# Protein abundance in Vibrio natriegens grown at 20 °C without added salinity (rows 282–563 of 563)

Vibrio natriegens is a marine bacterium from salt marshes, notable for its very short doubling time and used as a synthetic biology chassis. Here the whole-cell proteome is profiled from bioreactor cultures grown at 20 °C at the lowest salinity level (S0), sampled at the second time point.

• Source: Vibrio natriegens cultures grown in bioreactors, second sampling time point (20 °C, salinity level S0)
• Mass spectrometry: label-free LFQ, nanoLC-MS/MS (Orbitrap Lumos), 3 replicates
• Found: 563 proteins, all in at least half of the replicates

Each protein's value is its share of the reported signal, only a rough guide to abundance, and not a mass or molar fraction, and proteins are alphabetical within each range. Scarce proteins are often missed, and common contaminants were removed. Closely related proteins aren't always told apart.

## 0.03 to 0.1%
Acetylornithine aminotransferase (argD) [A0A1B1EFJ8]; Arginine--tRNA ligase (argS) [A0A1B1EAT7]; Chorismate synthase (aroC) [A0A1B1EDV6]; Shikimate kinase (aroK) [A0A1B1EFP2]; Delta-aminolevulinic acid dehydratase (BA894_00625) [A0A1B1EGB5]; Thiamine ABC transporter substrate binding subunit (BA894_02060) [A0A1B1E994]; Transcriptional regulator LeuO (BA894_02215) [A0A1B1E9D0]; Acetolactate synthase (BA894_02225) [A0A1B1E9C7]; Acetolactate synthase small subunit (BA894_02230) [A0A1B1EA09]; Glutamate synthase (BA894_02690) [A0A1B1E9M4]; Two-component system response regulator ArcA (BA894_02725) [A0A1B1E9K8]; Thiol:disulfide interchange protein (BA894_02820) [A0A1B1E9P0]; Preprotein translocase subunit YajC (BA894_03245) [A0A1B1E9W0]; Phosphoglucomutase, alpha-D-glucose phosphate-specific (BA894_04585) [A0A1B1EB72]; Non-ribosomal peptide synthetase (BA894_04945) [A0A1B1EAQ7]; Peptidylprolyl isomerase (BA894_05085) [A0A1B1EAS5]; Protein TolA (BA894_05890) [A0A1B1EB95]; ABC-F family ATPase (BA894_07765) [A0A1B1EC78]; Free methionine-(R)-sulfoxide reductase (BA894_08075) [A0A1B1ECE2]; Amino acid ABC transporter substrate-binding protein (BA894_08135) [A0A1B1ECD4]; PTS mannose transporter subunit IIB (BA894_10015) [A0A1B1EDE0]; Ferrichrome-iron receptor (BA894_10730) [A0A1B1EGL9]; Nucleoid-associated protein BA894_10885 (BA894_10885) [A0A1B1EDV2]; Phosphoserine phosphatase SerB (BA894_12220) [A0A1B1EEW1]; Carbonic anhydrase (BA894_12630) [A0A1B1EET1].
Ornithine carbamoyltransferase (BA894_13425) [A0A1B1EF60]; Replicative DNA helicase (BA894_13855) [A0A1B1EFN2]; Penicillin-sensitive transpeptidase (BA894_13935) [A0A1B1EFF6]; Malate dehydrogenase (BA894_14005) [A0A1B1EFR2]; Protein HflC (BA894_14200) [A0A1B1EFJ9]; Heme biosynthesis operon protein HemX (BA894_15140) [A0A1B1EFY7]; Thiol:disulfide interchange protein (BA894_15505) [A0A1B1EG45]; Oxidoreductase (BA894_16205) [A0A1B1EHK3]; Phosphoenolpyruvate synthase (BA894_17000) [A0A1B1EHZ4]; Flagellar motor protein MotA (BA894_17620) [A0A1B1EHN5]; Aminopyrimidine aminohydrolase (BA894_17760) [A0A1B1EHU4]; UPF0312 protein BA894_22330 (BA894_22330) [A0A1B1EKS8]; DNA-binding response regulator (BA894_22560) [A0A1B1EKB8]; ATP-dependent Clp protease proteolytic subunit (clpP) [A0A1B1EAV4]; Phosphoadenosine phosphosulfate reductase (cysH) [A0A1B1EG25]; Cysteine--tRNA ligase (cysS) [A0A1B1EBF2]; 4-hydroxy-tetrahydrodipicolinate reductase (dapB) [A0A1B1E9L4]; Enoyl-[acyl-carrier-protein] reductase (fabV) [A0A1B1EBL6]; Cell division protein FtsZ (ftsZ) [G4XP77]; Glycine cleavage system H protein (gcvH) [A0A1B1EK83]; Glucose-1-phosphate adenylyltransferase (glgC) [A0A1B1EB45]; Glycine--tRNA ligase alpha subunit (glyQ) [A0A1B1E847]; Xanthine phosphoribosyltransferase (gpt) [A0A1B1EA25]; Protein GrpE (grpE) [A0A1B1EA18]; Glutamate--cysteine ligase (gshA) [A0A1B1EEU8].
DNA gyrase subunit B (gyrB) [A0A1B1E884]; RNA-binding protein Hfq (hfq) [A0A1B1EFH0]; 1-(5-phosphoribosyl)-5-[(5-phosphoribosylamino)methylideneamino] imidazole-4-carboxamide isomerase (hisA) [A0A1B1EBE2]; Histidinol-phosphate aminotransferase (hisC) [A0A1B1EBD9]; Histidinol dehydrogenase (hisD) [A0A1B1EBD6]; ATP-dependent protease ATPase subunit HslU (hslU) [A0A1B1E9R0]; Chaperone protein HtpG (htpG) [A0A1B1EAP5]; Integration host factor subunit alpha (ihfA) [A0A1B1EBR5]; Translation initiation factor IF-1 (infA) [A0A1B1EB35]; Lon protease (lon) [A0A1B1EBG1]; S-adenosylmethionine synthase (metK) [A0A1B1EF23]; Methionine import ATP-binding protein MetN (metN) [A0A1B1EA73]; Peptidase B (pepB) [A0A1B1E9X2]; Phenylalanine--tRNA ligase alpha subunit (pheS) [A0A1B1EBQ6]; Peptide chain release factor 1 (prfA) [A0A1B1EAB7]; Gamma-glutamyl phosphate reductase (proA) [A0A1B1EA60]; N5-carboxyaminoimidazole ribonucleotide synthase (purK) [A0A1B1EG27]; Phosphoribosylglycinamide formyltransferase (purN) [A0A1B1EE84]; HTH-type transcriptional repressor PurR (purR) [A0A1B1EB54]; Protein RecA (recA) [C0MP23]; 3,4-dihydroxy-2-butanone 4-phosphate synthase (ribB) [A0A1B1EA38]; 6,7-dimethyl-8-ribityllumazine synthase (ribH) [A0A1B1EA54]; Ribose-5-phosphate isomerase A (rpiA) [A0A1B1EF17]; 50S ribosomal protein L31 (rpmE) [A0A1B1E952]; RNA polymerase sigma factor RpoD (rpoD) [A0A1B1E9E4].
DNA-directed RNA polymerase subunit omega (rpoZ) [A0A1B1E8M8]; Protein translocase subunit SecA (secA) [A0A1B1E9L0]; Negative modulator of initiation of replication (seqA) [A0A1B1EAI7]; Stringent starvation protein A (sspA) [A0A1B1E9I7]; Sec-independent protein translocase protein TatA (tatA) [A0A1B1E8H5]; Hydroxyethylthiazole kinase (thiM) [A0A1B1EHP7]; Triosephosphate isomerase (tpiA) [A0A1B1E928]; Tyrosine--tRNA ligase (tyrS) [A0A1B1EEQ4]; Ubiquinone/menaquinone biosynthesis C-methyltransferase UbiE (ubiE) [A0A1B1E8N4]; Uracil phosphoribosyltransferase (upp) [A0A1B1EE91]; Glucose-6-phosphate 1-dehydrogenase (zwf) [A0A1B1ECJ9].

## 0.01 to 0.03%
Quinone oxidoreductase (BA894_00080) [A0A1B1E8X0]; Glutathione-disulfide reductase (BA894_00280) [A0A1B1E8F0]; Ferritin (BA894_00320) [A0A1B1E8D8]; Type II secretion system protein GspD (BA894_00760) [A0A1B1E8H9]; Two-component system response regulator OmpR (BA894_00865) [A0A1B1E8J9]; Glutamyl-tRNA amidotransferase (BA894_02340) [A0A1B1E9L8]; Uncharacterized protein (BA894_02480) [A0A1B1E9J0]; Cytochrome C (BA894_02510) [A0A1B1E9H2]; Aldo/keto reductase (BA894_02850) [A0A1B1E9P4]; Iron-sulfur cluster assembly scaffold protein IscU (BA894_03280) [A0A1B1E9W5]; Uncharacterized protein (BA894_03615) [A0A1B1EA51]; Deacylase (BA894_03625) [A0A1B1EAR1]; Transcriptional regulator (BA894_04525) [A0A1B1EAK7]; Flavodoxin (BA894_04565) [A0A1B1EAJ9]; Uncharacterized protein (BA894_04925) [A0A1B1EAY3]; Aminotransferase (BA894_05195) [A0A1B1EAV3].
Uncharacterized protein (BA894_05405) [A0A1B1EB61]; Histidine triad nucleotide-binding protein (BA894_05435) [A0A1B1EAY6]; Uncharacterized protein (BA894_05475) [A0A1B1EB15]; ATP-dependent Clp protease ATP-binding subunit ClpA (BA894_05680) [A0A1B1EB63]; Peptidoglycan-associated lipoprotein (BA894_05900) [A0A1B1EB77]; Leucine-responsive transcriptional regulator (BA894_06080) [A0A1B1EBC4]; Manganese-dependent inorganic pyrophosphatase (BA894_06340) [A0A1B1EBF6]; Cystathionine beta-lyase (BA894_06415) [A0A1B1EBQ1]; Uncharacterized protein (BA894_06655) [A0A1B1EBM0]; Thioredoxin reductase (BA894_06695) [A0A1B1EBN4]; Uncharacterized protein (BA894_06780) [A0A1B1EBX9]; Sporulation control protein Spo0M (BA894_06825) [A0A1B1ECD5]; Molecular chaperone DnaK (BA894_07580) [A0A1B1EC43]; Cbb3-type cytochrome c oxidase subunit (BA894_07915) [A0A1B1ECJ7]; Cytochrome c oxidase, cbb3-type subunit II (BA894_07925) [A0A1B1ECA1]; Glycine betaine ABC transporter substrate-binding protein (BA894_08440) [A0A1B1ECL1].
Uncharacterized protein (BA894_08485) [A0A1B1ECV7]; Fumarate hydratase class I (BA894_09325) [A0A1B1ED17]; Uncharacterized protein (BA894_09435) [A0A1B1ED55]; Ribonucleoside-diphosphate reductase (BA894_09495) [A0A1B1ED65]; Aminotransferase class III (BA894_09550) [A0A1B1ED51]; Elongation factor P-like protein (BA894_09600) [A0A1B1ED50]; Threonylcarbamoyl-AMP synthase (BA894_09620) [A0A1B1ED61]; Anthranilate synthase component 1 (BA894_09635) [A0A1B1ED69]; UPF0313 protein BA894_09740 (BA894_09740) [A0A1B1EDY7]; YciK family oxidoreductase (BA894_09955) [A0A1B1EDC1]; Oligopeptide ABC transporter ATP-binding protein OppD (BA894_10220) [A0A1B1EDG7]; Glutaredoxin (BA894_10585) [A0A1B1EDQ5]; Amino acid ABC transporter substrate-binding protein (BA894_10760) [A0A1B1EDR6]; Flagellin (BA894_11295) [A0A1B1EE42]; Flagellin (BA894_11300) [A0A1B1EE36]; Deferrochelatase (BA894_11310) [A0A1B1EEE3].
Uncharacterized protein (BA894_11550) [A0A1B1EE95]; Uncharacterized protein (BA894_11900) [A0A1B1EEC9]; Preprotein translocase subunit SecG (BA894_12360) [A0A1B1EEL5]; Anti-sigma-E factor RseA (BA894_12995) [A0A1B1EEX5]; BolA family transcriptional regulator (BA894_13455) [A0A1B1EFG7]; ABC transporter ATP-binding protein (BA894_13480) [A0A1B1EF39]; Pilus (MSHA type) biogenesis protein MshL (BA894_13675) [A0A1B1EFB0]; Peptidyl-prolyl cis-trans isomerase (BA894_14075) [A0A1B1EFH9]; Rhodanese-like domain-containing protein (BA894_14335) [A0A1B1EFL5]; Sugar/pyridoxal phosphate phosphatase YigL (BA894_15075) [A0A1B1EFV3]; NAD(P)H-flavin reductase (BA894_15180) [A0A1B1EG00]; Acetolactate synthase (BA894_15685) [A0A1B1EG56]; UPF0265 protein BA894_16485 (BA894_16485) [A0A1B1EH12]; Uncharacterized protein (BA894_17625) [A0A1B1EHP4]; Probable transcriptional regulatory protein BA894_18135 (BA894_18135) [A0A1B1EHV8]; Glutathione peroxidase (BA894_18375) [A0A1B1EI13].
Ligand-gated channel (BA894_18435) [A0A1B1EI26]; UPF0319 protein BA894_18940 (BA894_18940) [A0A1B1EIB6]; RNA helicase (BA894_19215) [A0A1B1EIM1]; IMP dehydrogenase (BA894_19255) [A0A1B1EIH1]; Maltose ABC transporter substrate-binding protein MalE (BA894_19465) [A0A1B1EIL4]; Peptidase M23 (BA894_20345) [A0A1B1EJ25]; Alkylphosphonate utilization protein (BA894_22370) [A0A1B1EK47]; NAD(P) transhydrogenase subunit beta (BA894_22570) [A0A1B1EK86]; Aromatic amino acid aminotransferase (BA894_22635) [A0A1B1EKF6]; Nucleoside diphosphate kinase regulator (BA894_23150) [A0A1B1EKJ7]; Cytidylate kinase (cmk) [A0A1B1EDN8]; Succinyl-diaminopimelate desuccinylase (dapE) [A0A1B1EE51]; Chaperone protein DnaJ (dnaJ) [A0A1B1EA15]; Elongation factor P (efp) [A0A1B1EFM6]; Signal recognition particle protein (ffh) [A0A1B1EEV1]; Methionyl-tRNA formyltransferase (fmt) [A0A1B1EGT5].
Bifunctional protein FolD (folD) [A0A1B1EAM2]; Ferric uptake regulation protein (fur) [A0A1B1EAI1]; Glycogen synthase (glgA) [A0A1B1EB50]; Glutamine--tRNA ligase (glnS) [A0A1B1EAQ5]; Transcription elongation factor GreA (greA) [A0A1B1EEL9]; Porphobilinogen deaminase (hemC) [A0A1B1EFX0]; Histidine biosynthesis bifunctional protein HisB (hisB) [A0A1B1EBE7]; Imidazole glycerol phosphate synthase subunit HisF (hisF) [A0A1B1EBF9]; Chaperone protein HscA homolog (hscA) [A0A1B1E9W9]; 4-hydroxy-3-methylbut-2-en-1-yl diphosphate synthase (flavodoxin) (ispG) [A0A1B1E9X5]; 4-hydroxy-3-methylbut-2-enyl diphosphate reductase (ispH) [A0A1B1E9Q8]; Maltoporin (lamB) [A0A1B1EI80]; Elongation factor 4 (lepA) [A0A1B1EEX3]; Acyl-[acyl-carrier-protein]--UDP-N-acetylglucosamine O-acyltransferase (lpxA) [A0A1B1EEA2]; Methionine aminopeptidase (map) [A0A1B1EEM7]; Homoserine O-succinyltransferase (metAS) [A0A1B1ECM7].
Methionine--tRNA ligase (metG) [A0A1B1EDI2]; tRNA-2-methylthio-N(6)-dimethylallyladenosine synthase (miaB) [A0A1B1EA85]; Nucleoside diphosphate kinase (ndk) [A0A1B1E9Y0]; DNA polymerase I (polA) [A0A1B1E951]; Putrescine-binding periplasmic protein (potD) [A0A1B1EC93]; Inorganic pyrophosphatase (ppa) [A0A1B1E981]; Peptide chain release factor 3 (prfC) [A0A1B1EFA1]; Glutamate 5-kinase (proB) [A0A1B1EA52]; Pyrroline-5-carboxylate reductase (proC) [A0A1B1EF33]; Formyltetrahydrofolate deformylase (purU) [A0A1B1EAN9]; Aspartate carbamoyltransferase (pyrB) [A0A1B1EF32]; Dihydroorotase (pyrC) [A0A1B1EJI4]; Dihydroorotate dehydrogenase (quinone) (pyrD) [A0A1B1ECC1]; Orotate phosphoribosyltransferase (pyrE) [A0A1B1E8U0]; ATP-dependent RNA helicase RhlB (rhlB) [A0A1B1EFY1]; GTP cyclohydrolase-2 (ribA) [A0A1B1ED63].
Exoribonuclease 2 (rnb) [A0A1B1EJW2]; Ribonuclease R (rnr) [A0A1B1EFG4]; Protein translocase subunit SecD (secD) [A0A1B1EAJ3]; ATP-dependent RNA helicase SrmB (srmB) [A0A1B1E9P6]; Chaperone SurA (surA) [A0A1B1E9B9]; Thiamine phosphate synthase (thiE) [A0A1B1EG18]; Thiazole synthase (thiG) [A0A1B1EGY5]; tRNA sulfurtransferase (thiI) [A0A1B1EA46]; Metalloprotease TldD (tldD) [A0A1B1EF93]; Tryptophan--tRNA ligase (trpS) [A0A1B1EFI3]; Der GTPase-activating protein YihI (yihI) [A0A1B1E8I7]; Cell division protein ZipA (zipA) [A0A1B1EAF1].

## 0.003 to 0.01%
Shikimate dehydrogenase (NADP(+)) (aroE) [A0A1B1EGS5]; N-succinylglutamate 5-semialdehyde dehydrogenase (astD) [A0A1B1EFI6]; DNA polymerase III subunit beta (BA894_00010) [A0A1B1E853]; Valine--pyruvate transaminase (BA894_00035) [A0A1B1E874]; Periplasmic serine endoprotease DegP-like (BA894_02475) [A0A1B1E9H8]; Sigma-54-dependent Fis family transcriptional regulator (BA894_02840) [A0A1B1E9P8]; Chorismate mutase (BA894_03020) [A0A1B1E9S4]; Sodium:alanine symporter (BA894_03410) [A0A1B1E9Z3]; Succinate dehydrogenase iron-sulfur subunit (BA894_04630) [A0A1B1EAJ6]; Isochorismate synthase (BA894_04930) [A0A1B1EAP6]; RNA helicase (BA894_04970) [A0A1B1EAQ9]; Lipo-like protein (BA894_05310) [A0A1B1EAX0]; Porin (BA894_05650) [A0A1B1EB34]; Transcriptional regulator HexR (BA894_06625) [A0A1B1EBU7]; Endopeptidase La (BA894_08005) [A0A1B1ECE6]; Aminopeptidase N (BA894_08055) [A0A1B1ECF6]; UPF0234 protein BA894_08120 (BA894_08120) [A0A1B1ECN4]; Carboxypeptidase 1 (BA894_08545) [A0A1B1ECM9]; Carboxynorspermidine/carboxyspermidine decarboxylase (BA894_09540) [A0A1B1ED48]; Saccharopine dehydrogenase (BA894_09545) [A0A1B1ED71].
Two-component system response regulator UvrY (BA894_09585) [A0A1B1ED59]; Diguanylate cyclase (BA894_09915) [A0A1B1EDE4]; PTS glucose transporter subunit IIBC (BA894_10005) [A0A1B1EDC9]; C-type cytochrome biogenesis protein CcmI (BA894_11075) [A0A1B1EDX6]; Hypoxanthine phosphoribosyltransferase (BA894_12635) [A0A1B1EER0]; Toluene tolerance protein (BA894_13465) [A0A1B1EF44]; RNA polymerase sigma-54 factor (BA894_13510) [A0A1B1EF46]; Metalloprotease PmbA (BA894_13540) [A0A1B1EF80]; Phosphoribulokinase (BA894_14115) [A0A1B1EFF4]; N-acetylmuramoyl-L-alanine amidase (BA894_14230) [A0A1B1EFK3]; Glutathione-dependent disulfide-bond oxidoreductase (BA894_16670) [A0A1B1EH57]; Uncharacterized protein (BA894_17600) [A0A1B1EHN2]; DNA-binding transcriptional regulator KdgR (BA894_17910) [A0A1B1EI27]; Chromosome partitioning protein ParB (BA894_18175) [A0A1B1EHX9]; Nitroreductase A (BA894_18890) [A0A1B1EIA6]; Transcriptional regulator (BA894_19950) [A0A1B1EIW3]; Peptidyl-prolyl cis-trans isomerase (BA894_20450) [A0A1B1EJ50]; NrdH-redoxin (BA894_20465) [A0A1B1EJF6]; UDP-glucose 4-epimerase GalE (BA894_22490) [A0A1B1EKJ5]; Low-specificity L-threonine aldolase (BA894_23265) [A0A1B1EKL1].
Ribosome biogenesis GTPase A (BA894_23715) [A0A1B1EKS5]; Biotin synthase (bioB) [A0A1B1EBJ5]; Cell division coordinator CpoB (cpoB) [A0A1B1EH43]; Sigma factor-binding protein Crl (crl) [A0A1B1EA40]; Chromosomal replication initiator protein DnaA (dnaA) [A0A1B1E883]; GTP cyclohydrolase 1 (folE) [A0A1B1EH20]; Cell division protein FtsA (ftsA) [A0A1B1E9S5]; Phosphoglucosamine mutase (glmM) [A0A1B1EEP6]; Autonomous glycyl radical cofactor (grcA) [A0A1B1E9V4]; Glutathione synthetase (gshB) [A0A1B1EF07]; GMP reductase (guaC) [A0A1B1EGY0]; 2-dehydro-3-deoxyphosphooctonate aldolase (kdsA) [A0A1B1EA96]; 3-deoxy-manno-octulosonate cytidylyltransferase (kdsB) [A0A1B1EB08]; Lipopolysaccharide export system protein LptA (lptA) [A0A1B1EFX8]; LPS-assembly lipoprotein LptE (lptE) [A0A1B1EA78]; tRNA-specific 2-thiouridylase MnmA (mnmA) [A0A1B1EBD8]; tRNA uridine 5-carboxymethylaminomethyl modification enzyme MnmG (mnmG) [A0A1B1EGD4]; 5-methylthioadenosine/S-adenosylhomocysteine nucleosidase (mtnN) [A0A1B1E9M0]; 3-methyl-2-oxobutanoate hydroxymethyltransferase (panB) [A0A1B1EEQ9]; Pantothenate synthetase (panC) [A0A1B1EER7].
DNA topoisomerase 4 subunit A (parC) [A0A1B1E9H6]; 23S rRNA (guanosine-2-O-)-methyltransferase RlmB (rlmB) [A0A1B1EFT6]; Ribosomal RNA large subunit methyltransferase I (rlmI) [A0A1B1ECQ2]; Ribosomal RNA large subunit methyltransferase K/L (rlmL) [A0A1B1ECB5]; Protein SlyX homolog (slyX) [A0A1B1EFE8]; Biosynthetic arginine decarboxylase (speA) [A0A1B1ELE0]; 5-nucleotidase SurE (surE) [A0A1B1EEY0]; DNA topoisomerase 1 (topA) [A0A1B1EB43]; tRNA (guanine-N(7)-)-methyltransferase (trmB) [A0A1B1EF35]; tRNA pseudouridine synthase D (truD) [A0A1B1EEV9].

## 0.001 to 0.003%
Nitroreductase (BA894_10790) [A0A1B1EE40]; Aromatic amino acid aminotransferase (BA894_19810) [A0A1B1ELW5].